== Proteins in a nuclei-enriched fraction from drought-stressed sugarcane stems ==

Nuclei were enriched from the stalks of sugarcane (Saccharum hybrid) plants subjected to drought, and their proteins were digested and identified by shotgun LC-MS/MS. Drought is the main abiotic stress limiting crop yield. Enriching nuclei is meant to bring out low-abundance regulators such as transcription and RNA-processing factors that are hard to see in whole-tissue extracts.

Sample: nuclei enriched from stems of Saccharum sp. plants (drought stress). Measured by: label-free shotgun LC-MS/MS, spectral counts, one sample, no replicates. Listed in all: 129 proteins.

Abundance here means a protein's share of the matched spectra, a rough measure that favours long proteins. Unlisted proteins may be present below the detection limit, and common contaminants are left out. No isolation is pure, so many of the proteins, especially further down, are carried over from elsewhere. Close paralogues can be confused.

SHCRBa_159_J23_R_70 (Elongation factor 1-alpha): 10%; SHCRBa_025_L09_F_320 (Polyubiquitin): 4.6%; SHCRBa_119_B13_R_140 (Sucrose synthase): 4.1%; SHCRBa_165_I15_R_180 (Dynamin-related protein): 3.4%; SHCRBa_008_B11_F_370 (RNA helicase): 3.1%; SHCRBa_121_P14_F_240 (14-3-3 protein): 2.6%; SHCRBa_261_O20_F_270 (Splicing factor 3A subunit 1): 2.3%; SHCRBa_017_P09_R_110 (Luminal-binding protein 2): 2.1%; SHCRBa_028_G23_F_100 (Adenosylhomocysteinase): 1.7%; SHCRBa_161_F21_R_50 (Coatomer subunit beta'): 1.7%; SHCRBa_020_D23_F_270 (Small ribosomal subunit protein eS1): 1.7%; SHCRBa_015_H09_F_10 (Histone H3): 1.5%; SHCRBa_014_A20_F_120 (Cleavage and polyadenylation specificity factor subunit): 1.4%; SHCRBa_032_N13_F_120 (Developmentally-regulated GTP-binding protein): 1.4%; SHCRBa_027_M20_F_60 (Elongation factor 1-alpha): 1.4%; SHCRBa_261_O20_R_140 (ADP-ribosylation factor): 1.3%; SHCRBa_185_C01_R_10 (glutamate--tRNA ligase): 1.3%; SHCRBa_089_D15_F_130 (14-3-3 protein): 1.3%.
SHCRBa_044_D02_R_210 (60S ribosomal protein L7a): 1.2%; SHCRBa_028_G23_R_30 (Serine hydroxymethyltransferase): 1.2%; SHCRBa_119_B13_F_300 (Delta(24)-sterol reductase): 1.1%; SHCRBa_261_O20_R_230 (RNA binding protein): 1.1%; SHCRBa_024_F14_R_340 (SAP domain containing protein): 1.1%; Sh013O24_g0080 (60S ribosomal protein L12-1, RPL12): 1%; SHCRBa_190_D01_R_300 (Metacaspase): 1%; Sh173M11_g0100 (Phytochrome): 1%; SHCRBa_265_I24_F_300 (GTP-binding nuclear protein): 0.95%; SHCRBa_166_F02_R_150 (Peptidyl-prolyl cis-trans isomerase): 0.9%; SHCRBa_033_L16_R_120 (adenylate kinase): 0.85%; SHCRBa_041_N14_R_160 (RRM domain-containing protein): 0.85%; SHCRBa_121_P14_R_260 (Prohibitin): 0.85%; SHCRBa_103_C06_R_40 (AP-4 complex subunit epsilon): 0.85%; atpB (ATP synthase subunit beta, chloroplastic): 0.79%; SHCRBa_184_K13_R_80 (Uncharacterized protein): 0.79%; SHCRBa_230_N09_R_230 (Translocase of chloroplast): 0.79%; SHCRBa_008_B11_R_90 (Sucrose synthase): 0.74%.
SHCRBa_097_O14_R_140 (Ubiquitin-conjugating enzyme): 0.74%; SHCRBa_083_M12_R_10 (Ribosomal protein S4): 0.74%; SHCRBa_217_A17_R_60 (SKP1-like protein): 0.74%; SHCRBa_044_M03_R_30 (PUA domain-containing protein): 0.74%; SHCRBa_013_P09_R_180 (Eukaryotic translation initiation factor 4C): 0.69%; SHCRBa_103_C06_R_220 (THO complex subunit 2): 0.69%; CBS domain-containing protein (CBS domain-containing protein): 0.64%; SHCRBa_261_O20_F_50 (Pre-mRNA-splicing factor): 0.64%; SHCRBa_017_P09_R_10 (Catalase): 0.64%; SHCRBa_119_J13_F_480 (DNA/RNA-binding protein Alba-like domain-containing protein): 0.64%; SHCRBa_250_M20_F_150 (Abscisic stress ripening protein): 0.58%; SHCRBa_011_C11_R_50 (40S ribosomal protein S12): 0.58%; SHCRBa_185_C01_F_160 (60S ribosomal protein L21): 0.58%; SHCRBa_170_C07_R_130 (DNA/RNA-binding protein Alba-like domain-containing protein): 0.58%; SHCRBa_030_N11_R_200 (non-specific serine/threonine protein kinase): 0.58%; SHCRBa_179_G22_R_30 (H(+)-exporting diphosphatase): 0.58%; SHCRBa_018_K13_F_200 (phosphoglucomutase (alpha-D-glucose-1,6-bisphosphate-dependent)): 0.58%; SHCRBa_019_F13_F_30 (Phenylalanine ammonia-lyase): 0.58%.
SHCRBa_115_J16_F_170 (RRM domain-containing protein): 0.53%; SHCRBa_098_E22_R_280 (Stress-related protein): 0.53%; P29193 (Phosphoenolpyruvate carboxylase, housekeeping isozyme): 0.53%; O49960 (Polyphenol oxidase): 0.53%; SHCRBa_048_E15_F_160 (Glutathione peroxidase): 0.53%; SHCRBa_107_F16_R_30 (Calmodulin-binding protein): 0.53%; SHCRBa_145_O09_R_60 (non-specific serine/threonine protein kinase): 0.48%; SHCRBa_149_L06_R_230 (Plasma membrane H+ ATPase): 0.48%; LSM4 (U6 snRNA-associated Sm-like protein LSm4): 0.48%; SHCRBa_261_M16_R_400 (Cleavage and polyadenylation specificity factor): 0.48%; SHCRBa_098_M18_F_30 (Serine protease): 0.48%; SHCRBa_036_F18_R_170 (Disulfide isomerase): 0.42%; SHCRBa_036_F20_R_20 (Acetyl-CoA carboxylase): 0.42%; Sh095F04g_10 (RNA helicase): 0.42%; Adh1 (Alcohol dehydrogenase 1): 0.42%; 40S ribosomal protein S24 (40S ribosomal protein S24): 0.42%; SHCRBa_119_B13_F_130 (Uncharacterized protein): 0.37%; rbcL (Ribulose bisphosphate carboxylase large chain): 0.37%.
SHCRBa_035_H11_F_100 (Nascent polypeptide-associated complex subunit beta): 0.37%; SHCRBa_008_B11_F_150 (Beta-catenin-like protein): 0.37%; SHCRBa_190_D01_R_240 (Phosphoglycerate kinase): 0.37%; SHCRBa_024_F14_R_20 (Co-chaperone protein p23): 0.32%; SHCRBa_109_M04_F_40 (Serine/threonine protein phosphatase 2A regulatory subunit): 0.32%; SHCRBa_035_J13_R_180 (SAC domain-containing protein): 0.32%; SHCRBa_269_K20_R_240 (chorismate mutase): 0.32%; SHCRBa_028_C07_F_410 (Acetyl-coenzyme A carboxylase): 0.32%; SHCRBa_201_O14_F_240 (Mitochondrial 2-oxoglutarate/malate translocator): 0.32%; RBCS (Ribulose bisphosphate carboxylase small subunit, chloroplastic): 0.32%; SHCRBa_224_E06_F_230 (SAM domain-containing protein): 0.26%; SHCRBa_029_J02_F_50 (Glutamate decarboxylase): 0.26%; SHCRBa_044_D02_F_220 (HEAT repeat family protein): 0.26%; SHCRBa_043_A03_F_450 (60S ribosomal protein L23): 0.26%; SHCRBa_168_J15_R_60 (Uncharacterized protein): 0.26%; Sh007C22_g0350 (Serine/threonine-protein kinase TOR): 0.26%; SHCRBa_015_H09_R_30 (Peptidyl-prolyl cis-trans isomerase): 0.26%; SHCRBa_055_F12_F_100 (6-phosphofructokinase): 0.26%.
SHCRBa_033_B15_R_230 (Zinc-binding protein): 0.26%; SHCRBa_026_B05_R_210 (SEC13-related protein): 0.26%; SHCRBa_102_M12_R_320 (Agenet domain-containing protein): 0.26%; nadp-MDH (Malate dehydrogenase): 0.21%; SHCRBa_055_F12_F_220 (RRM domain-containing protein): 0.21%; A0A0A1I5C7 (Putative sugar transporter type 2a protein): 0.21%; SHCRBa_012_J22_R_110 (Dehydroascorbate reductase): 0.21%; SHCRBa_055_F12_R_60 (Profilin): 0.21%; SHCRBa_016_K03_R_240 (Aminoimidazolecarboximide ribonucleotide transformylase): 0.21%; SHCRBa_029_L12_R_240 (Photosystem II 22 kDa protein): 0.21%; SHCRBa_167_G07_R_10 (Uncharacterized protein): 0.21%; SHCRBa_008_B11_R_180 (ARM repeat superfamily protein): 0.21%; atpA (ATP synthase subunit alpha, chloroplastic): 0.21%; SHCRBa_008_B11_R_60 (Homoserine kinase): 0.21%; psbB (Photosystem II CP47 reaction center protein): 0.21%; SHCRBa_116_M17_F_140 (NADP-dependent oxidoreductase domain-containing protein): 0.16%; SHCRBa_008_G08_F_190 (Uncharacterized protein): 0.16%; SHCRBa_094_E17_F_30 (Peroxidase): 0.16%.
SHCRBa_063_F06_F_210 (Fe-S metabolism associated domain-containing protein): 0.16%; SHCRBa_008_G08_F_340 (Plasminogen activator inhibitor 1 RNA-binding protein): 0.16%; SHCRBa_044_D02_R_50 (Transmembrane emp24 domain-containing protein): 0.16%; SHCRBa_218_D04_F_230 (Arginine/serine-rich splicing factor): 0.16%; SHCRBa_063_N24_R_210 (ER membrane protein complex subunit 7 beta-sandwich domain-containing protein): 0.16%; SHCRBa_198_K24_F_20 (Dirigent protein): 0.16%; SHCRBa_172_K24_R_230 (Chaperone protein): 0.16%; SHCRBa_022_D13_R_560 (UMP kinase): 0.16%; SHCRBa_121_A07_R_30 (E2 ubiquitin-conjugating enzyme): 0.16%; SHCRBa_028_H13_R_330 (Succinate--CoA ligase): 0.16%; SHCRBa_258_I03_R_20 (Uncharacterized protein): 0.16%; SHCRBa_028_K12_F_320 (protein-disulfide reductase): 0.16%; SHCRBa_029_J02_R_160 (peptidylprolyl isomerase): 0.16%; SHCRBa_159_H10_F_90 (Autophagy-related protein 3): 0.16%; A0A059PZW4 (Sucrose-phosphate synthase): 0.16%; SHCRBa_082_J13_F_70 (1,4-alpha-glucan branching enzyme): 0.16%; SHCRBa_161_F21_F_40 (Arf GTPase activating protein): 0.16%; SHCRBa_230_N09_F_80 (Interacting protein): 0.16%.
SHCRBa_172_K24_F_30 (Protein EARLY HEADING DATE 2): 0.16%; SHCRBa_022_I19_F_100 (Proteasome subunit alpha type): 0.16%; psbH (Photosystem II reaction center protein H): 0.16%.

Many of the proteins detected work in the nucleus on RNA: splicing factor 3A subunit 1, a cleavage and polyadenylation specificity factor subunit, THO complex subunit 2, an RNA helicase, RRM and Alba-domain RNA-binding proteins, and the Ran-type GTP-binding nuclear protein, along with histone H3. Translation elongation factor 1-alpha, polyubiquitin, sucrose synthase, the ER chaperone BiP, coatomer and ribosomal proteins rank among the top as well. Small amounts of chloroplast proteins such as ATP synthase beta and the Rubisco small subunit also appear, so this is a partially purified fraction and not pure nuclei. Values are each protein's share of the spectral counts, not absolute amounts.